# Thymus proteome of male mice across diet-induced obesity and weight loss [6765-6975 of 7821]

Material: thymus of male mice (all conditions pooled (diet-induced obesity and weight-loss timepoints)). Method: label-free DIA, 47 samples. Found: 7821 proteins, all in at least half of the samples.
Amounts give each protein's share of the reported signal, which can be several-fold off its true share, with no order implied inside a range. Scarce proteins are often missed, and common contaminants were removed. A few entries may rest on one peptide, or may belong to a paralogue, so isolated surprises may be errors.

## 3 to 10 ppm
gene	accession
Acd	Q5EE38
Acsm3	Q3UNX5
Adcy6	Q01341
Aebp2	Q9Z248
Aktip	Q64362
Aldoc	P05063
Alg14	Q9D081
Als2	Q920R0
Anapc15	P60007
Ap1s3	Q7TN05
Apba1	B2RUJ5
Arap2	Q8BZ05
Arfip2	Q8K221
Arhgef40	Q3UPH7
Aspg	A0JNU3
Atg13	Q91YI1
Atl1	Q8BH66
Atp11a	P98197
Avil	O88398
Bcdin3d	Q91YP1
Brap	Q99MP8
Ca14	Q9WVT6
Ca6	P18761
Calhm2	Q8VEC4
Ccdc126	Q8BIS8
Ccdc187	Q8C5V8
Ccdc88c	Q6VGS5
Ccndbp1	Q3TVC7
Cd93	O89103
Cdk10	Q3UMM4
Cenpl	Q3U3S3
Cep350	E9Q309
Clcn7	O70496
Cnnm3	Q32NY4
Cntrl	A2AL36
Crls1	Q80ZM8
Csrnp3	P59055
Ctbs	Q8R242
Custos	Q3UY34
Cyp2s1	Q9DBX6
D17h6s53e	Q9Z1R4
Dab2	P98078
Dcp2	Q9CYC6
Ddx11	Q6AXC6
Ddx59	Q9DBN9
Dicer1	Q8R418
Dlg2	Q91XM9
Dmac2	Q9D7K5
Dnajc15	Q78YY6
Dok3	Q9QZK7
Dpcd	Q8BPA8
Dync2h1	Q45VK7
Ecd	Q9CS74
Edem3	Q2HXL6
Efemp2	Q9WVJ9
Ell	O08856
Elmo3	Q8BYZ7
Erc1	Q99MI1
F12	Q80YC5
Fam111a	Q9D2L9
Fam120b	Q6RI63
Fam193a	Q8CGI1
Fam78a	Q8C552
Fblim1	Q71FD7
Fcrla	Q920A9
Fdft1	P53798
Fignl1	Q8BPY9
Fmod	P50608
Frmd5	Q6P5H6
Gid4	Q9CPY6
Gpat3	Q8C0N2
Gpbp1	Q6NXH3
Gpihbp1	Q9D1N2
Gpld1	O70362
Gpnmb	Q99P91
Grk5	Q8VEB1
Gstcd	Q5RL51
Gucy1a1	Q9ERL9
Gxylt1	Q3UHH8
Habp4	Q9JKS5
Hace1	Q3U0D9
Haus2	Q9CQS9
Ifrd1	P19182
Ift80	Q8K057
Il17ra	Q60943
Il1rap	Q61730
Inpp4a	Q9EPW0
Jmy	Q9QXM1
Kansl2	Q8BQR4
Kat6a	Q8BZ21
Kctd10	Q922M3
Kmt2d	Q6PDK2
Kptn	Q8VCX6
Krt20	Q9D312
Lrrc14	Q8VC16
Lrrc41	Q8K1C9
Lsg1	Q3UM18
Ltbp1	Q8CG19
Lyplal1	Q3UFF7
Maged1	Q9QYH6
Map3k1	P53349
Map3k4	O08648
Mapk12	O08911
Mapk8ip3	Q9ESN9
Mettl9	Q9EPL4
Mfsd1	Q9DC37
Mib1	Q80SY4
Mical3	Q8CJ19
Mis18bp1	Q80WQ8
Misp	Q9D279
Mocs1	Q5RKZ7
Mon1b	Q8BMQ8
Mrc2	Q64449
Mrpl30	Q9D7N6
Mrpl57	Q9CQF8
Mtcl2	E1U8D0
Mthfs	Q9D110
Myh7b	A2AQP0
Myo9a	Q8C170
N4bp1	Q6A037
Nab1	Q61122
Npnt	Q91V88
Nsd1	O88491
Nudt13	Q8JZU0
Optn	Q8K3K8
Otud5	Q3U2S4
Otud7b	B2RUR8
Pak4	Q8BTW9
Pals1	Q9JLB2
Pde3b	Q61409
Pfkfb1	P70266
Phka2	Q8BWJ3
Phkg1	P07934
Phkg2	Q9DB30
Pigb	Q9JJQ0
Pik3c2a	Q61194
Pikfyve	Q9Z1T6
Pkp4	Q68FH0
Pla2g7	Q60963
Plekhm2	Q80TQ5
Plp1	P60202
Plpp1	Q61469
Polr2m	Q6P6I6
Polr3b	P59470
Ppp1r37	Q8BKR5
Prdm15	E9Q8T2
Prickle3	Q80VL3
Q5EBG8	Q5EBG8
Q80WR5	Q80WR5
Q8BGC1	Q8BGC1
Q922M7	Q922M7
Rab31	Q921E2
Rad54l2	Q99NG0
Rasal1	Q9Z268
Rcor2	Q8C796
Rfxank	Q9Z205
Rhof	Q8BYP3
Rin3	P59729
Rlim	Q9WTV7
Rragd	Q7TT45
Rrm2b	Q6PEE3
Rrp36	Q3UFY0
Secisbp2l	Q6A098
Senp6	Q6P7W0
Serpina10	Q8R121
Sh2b1	Q91ZM2
Slc35c1	Q8BLX4
Slc36a2	Q8BHK3
Slc41a3	Q921R8
Slc5a3	Q9JKZ2
Slc8a1	P70414
Smad1	P70340
Snrnp35	Q9D384
Sorl1	O88307
Sqle	P52019
Srgap3	Q812A2
St6gal1	Q64685
Sugp2	Q8CH09
Sumf1	Q8R0F3
Surf2	P09926
Syn2	Q64332
Tab3	Q571K4
Talpid3	E9PV87
Tbc1d20	Q9D9I4
Tbc1d31	Q6NXY1
Tdrd5	Q5VCS6
Tefm	Q5SSK3
Telo2	Q9DC40
Tfcp2	Q9ERA0
Thap12	Q9CUX1
Tmc6	Q7TN60
Tmem135	Q9CYV5
Tns4	Q8BZ33
Tom1l1	Q923U0
Topbp1	Q6ZQF0
Traf7	Q922B6
Trim59	Q922Y2
Tsc2	Q61037
Ttc39b	Q8BYY4
Tti1	Q91V83
Tyk2	Q9R117
Unc5b	Q8K1S3
Wdr41	Q3UDP0
Wrap53	Q8VC51
Yeats2	Q3TUF7
Zeb1	Q64318
Zfp292	Q9Z2U2
Zfp62	Q8C827
Znf574	Q8BY46
Znf609	Q8BZ47
Zscan26	Q5RJ54